== rpl14 – Large ribosomal subunit protein uL14c, Arabidopsis thaliana [P56792] ==

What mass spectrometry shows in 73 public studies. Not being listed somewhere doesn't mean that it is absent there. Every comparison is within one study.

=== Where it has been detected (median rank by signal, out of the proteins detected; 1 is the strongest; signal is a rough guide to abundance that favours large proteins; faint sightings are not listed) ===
- rosette — rank 280 of 3100 (4 studies, 170 to 720)
- shoot — rank 330 of 4100 (6 studies, 180 to 1900)
- leaf — rank 270 of 2300 (16 studies, middle half 200 to 330)
- whole plant — rank 460 of 4600 (5 studies, 160 to 590)
- seedling — rank 470 of 3800 (21 studies, middle half 270 to 860)
- seedling (Arabidopsis thaliana with Actinacidiphila bryophytorum) — rank 450 of 2400 (1 study)
- seedling (Arabidopsis thaliana with Actinacidiphila cocklensis) — rank 500 of 2400 (1 study)
- leaf epidermis (Arabidopsis thaliana with Fusarium graminearum) — rank 940 of 3600 (1 study)
- leaf epidermis — rank 1200 of 3700 (1 study)
- cultured cells — rank 1800 of 2800 (1 study)
- seed — rank 3100 of 7800 (1 study)
- root — rank 3800 of 7300 (2 studies, 3100 to 4400)
- cell suspension culture — rank 3300 of 4800 (1 study)

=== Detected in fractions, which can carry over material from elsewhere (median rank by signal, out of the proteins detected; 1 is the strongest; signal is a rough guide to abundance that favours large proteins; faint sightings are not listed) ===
- seed, monosomes — rank 310 of 6300 (1 study)
- chloroplasts — rank 270 of 3700 (1 study)
- leaf, membranes — rank 260 of 2600 (1 study)
- leaf, soluble fraction — rank 290 of 2000 (2 studies, 190 to 380)
- leaf, thylakoid membranes — rank 220 of 1100 (3 studies, 150 to 260)
- leaf, cell wall — rank 360 of 2300 (1 study)
- leaf nuclei, nuclear extract — rank 300 of 1600 (1 study)
- shoot, thylakoids — rank 400 of 2600 (1 study)
- leaf apoplast, apoplastic fluid (Arabidopsis thaliana with Albugo laibachii) — rank 390 of 2000 (1 study)
- leaf apoplast, apoplastic fluid (Arabidopsis thaliana with Albugo candida) — rank 410 of 2000 (1 study)
- leaf, chloroplasts — rank 360 of 1400 (1 study)
- leaf apoplast, apoplastic fluid — rank 450 of 1800 (1 study)
- seed, polysomes — rank 1000 of 5300 (1 study)
- inflorescence, nuclei-enriched extract — rank 910 of 3200 (1 study)

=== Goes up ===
- seeds of Arabidopsis thaliana Col-0; 48 h vs 26 h after imbibition: 5.1× (n=3)
- seeds of Arabidopsis thaliana Col-0; 72 h vs 48 h after imbibition: 2.6× (n=3)
- seedlings of Arabidopsis thaliana Col-0; clpc1 mutant vs wild type: 1.7× (n=3)
- whole seedlings of Arabidopsis thaliana Col-0 grown 3 days in the dark; 8 h white light vs 0 h (etiolated): 1.6× (n=3)
- whole seedlings of Arabidopsis thaliana Col-0 grown 3 days in the dark; 24 h white light vs 0 h (etiolated): 3.8× (n=3)
- whole seedlings of Arabidopsis thaliana Col-0 grown 3 days in the dark; 48 h white light vs 0 h (etiolated): 4.9× (n=3)
- whole seedlings of Arabidopsis thaliana Col-0 grown 3 days in the dark; 72 h white light vs 0 h (etiolated): 6.2× (n=3)
- whole seedlings of Arabidopsis thaliana Col-0 grown 3 days in the dark; 96 h white light vs 0 h (etiolated): 5.6× (n=3)
- Arabidopsis thaliana cell suspension cultures; light-grown vs dark-grown: 2.3× (n=4)

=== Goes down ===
- rosette leaves of Arabidopsis thaliana Col-0 plants; combined high light and chilling stress (72 h) vs control conditions, in Col-0: 1.8× (n=3)
- rosette leaves of hydroponically grown Arabidopsis thaliana Col-0 plants; simultaneous copper and iron deficiency vs control: 1.8× (n=4)
- seeds of Arabidopsis thaliana accession Cvi-0 vs seeds of Arabidopsis thaliana accession Col-0; Cvi-0 vs Col-0, imbibed seeds, monosomal fraction: 3.8× (n=3)
- seeds of Arabidopsis thaliana accession Cvi-0 vs seeds of Arabidopsis thaliana accession Col-0; Cvi-0 vs Col-0, imbibed seeds, polysomal fraction: 5.2× (n=3)
- 3-day-old Arabidopsis thaliana seedlings; bpg2-2 mutant vs wild type: 1.7× (n=3)
- 3-day-old Arabidopsis thaliana seedlings; heterozygous uS10c deletion vs wild type: 1.6× (n=3)
- 3-day-old Arabidopsis thaliana seedlings; bpg2 mutant with heterozygous uS10c deletion vs wild type: 3.6× (n=3)
- seedlings of Arabidopsis thaliana Col-0; 150 mM NaCl for 2 days vs untreated, in Col-0: 3× (n=3)
- 6-day-old Arabidopsis thaliana Col-0 seedlings; lincomycin vs untreated, in Col-0: 59× (n=3)
- 6-day-old Arabidopsis thaliana gun1-102 mutant seedlings; lincomycin vs untreated, in gun1-102 mutant: 66× (n=3)
- whole Arabidopsis thaliana plants; var1-1 mutant vs wild type, under cold stress at 12 °C: 2.2× (n=3)
- Arabidopsis thaliana Col-0 plants; nitrogen starvation vs control with nitrogen: 2.6× (n=4)
- Arabidopsis thaliana plants; nitrogen starvation vs control with nitrogen, in atg5 knockout: 2.8× (n=4)
- Arabidopsis thaliana plants; nitrogen starvation vs control with nitrogen, in atg7 knockout: 3.9× (n=4)
- Arabidopsis thaliana plants; nitrogen starvation vs control with nitrogen, in atg8 nine-gene mutant: 3.1× (n=4)

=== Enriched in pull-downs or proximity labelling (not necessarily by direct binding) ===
- oligo(dT) RNA interactome capture pull-downs from leaves of mature Arabidopsis thaliana Col-0 plants; UV crosslinked vs non-crosslinked oligo(dT) capture: 24× (n=4)
- anti-GFP pull-downs from leaves of adult Arabidopsis thaliana plants inoculated with Pseudomonas syringae pv. tomato DC3000 hrcC-; YFP-RH3 pull-down vs untransformed control, Pst DC3000 hrcC- inoculated: 3.5× (n=3)
- anti-GFP pull-downs of granule-enriched lysate from Arabidopsis thaliana seedlings grown in liquid culture at room temperature; GAPCP1-GFP pull-down vs GFP alone: 2.2× (n=4)
- anti-GFP pull-downs from 7-day-old Arabidopsis thaliana seedlings expressing AP-3β-GFP vs anti-GFP pull-downs from 7-day-old Arabidopsis thaliana seedlings expressing GFP; AP-3β-GFP pull-down vs GFP alone: 4.1× (n=2)
- streptavidin pull-downs from Arabidopsis thaliana seedlings expressing RGA-TurboID vs streptavidin pull-downs from Arabidopsis thaliana seedlings expressing GFP-TurboID; RGA-TurboID pull-down vs GFP-TurboID control: 2.5× (n=3)